Title: Danio rerio Ubiquitin carboxyl-terminal hydrolase (uchl5)

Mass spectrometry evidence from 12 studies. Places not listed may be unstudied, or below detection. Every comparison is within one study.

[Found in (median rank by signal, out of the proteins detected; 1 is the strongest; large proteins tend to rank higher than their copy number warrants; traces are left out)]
PAC2 cells | rank 560 of 6400 (1 study)
sperm | rank 740 of 4700 (1 study)
embryo | rank 570 of 2700 (2 studies, 540 to 600)
endothelial cells | rank 520 of 2000 (1 study)
larva | rank 920 of 3700 (2 studies, 500 to 1300)
eye | rank 820 of 2700 (1 study)
testis | rank 570 of 1100 (1 study)
liver | rank 1300 of 5200 (1 study)
atrium | rank 1500 of 5300 (1 study)
ventricle | rank 1600 of 5000 (1 study)
larval trunk | rank 2100 of 5700 (1 study)